F56F10.1 (Putative serine protease F56F10.1), Caenorhabditis elegans

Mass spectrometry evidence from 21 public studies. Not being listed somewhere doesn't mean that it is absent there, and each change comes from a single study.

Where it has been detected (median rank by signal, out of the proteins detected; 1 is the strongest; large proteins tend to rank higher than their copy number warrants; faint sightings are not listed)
- intestine	#440 of 2100 (1 study)
- L4 larva	#1700 of 6000 (1 study)
- larva	#1300 of 3300 (1 study)
- whole animal	#1600 of 5500 (2 studies, 1200 to 2100)
- young adult	#1600 of 5200 (2 studies, 1300 to 2000)
- whole organism	#1600 of 4100 (6 studies, 1400 to 2800)
- whole body	#1900 of 5200 (6 studies, 1400 to 4000)
- adult worm	#1400 of 2100 (1 study)
- gravid adult	#2200 of 3400 (1 study)

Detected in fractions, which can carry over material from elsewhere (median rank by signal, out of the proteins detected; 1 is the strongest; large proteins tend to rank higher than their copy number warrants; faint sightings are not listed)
- L4 larva, mitochondria	#1600 of 5900 (1 study)

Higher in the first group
- whole daf-2(e1370) mutant Caenorhabditis elegans larvae; L3 larvae (exiting dauer) vs dauer larvae: 21-fold (n=3)
- whole adult C. elegans worms; daf-2(e1370) vs wild type, both at day 15 of adulthood: 1.8-fold (n=4)

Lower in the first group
- single whole adult Caenorhabditis elegans worms; adult day 10 vs adult day 1: 1.7-fold (n=10)
- single whole adult Caenorhabditis elegans worms; adult day 5 vs adult day 1: 1.6-fold (n=11)
- insoluble protein aggregates from Caenorhabditis elegans; day 6 vs day 0, wild type: quantified only in wt D0 (n=3)
- whole Caenorhabditis elegans worms; ufd-3 mutant vs wild type: 1.6-fold (n=3)
- whole adult C. elegans worms; day 5 vs day 1 of adulthood, wild type: 2-fold (n=4)
- whole adult C. elegans worms; day 15 vs day 1 of adulthood, wild type: 2.9-fold (n=4)
- whole adult Caenorhabditis elegans worms fed E. coli HT115; tif-1A RNAi vs control RNAi at adult day 12: 1.8-fold (n=5)
- whole adult Caenorhabditis elegans worms fed E. coli HT115; ncl-1 RNAi vs control RNAi at adult day 12: 1.5-fold (n=5)

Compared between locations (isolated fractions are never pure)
- Caenorhabditis elegans; gonad vs intestine, single-worm tissue: quantified only in intestine, 1 worm (n=6)
- Caenorhabditis elegans; gonad vs intestine, tissue pooled from five worms: quantified only in intestine, 5 worms (n=4)
- Caenorhabditis elegans; gonad vs intestine: quantified only in intestine (n=3)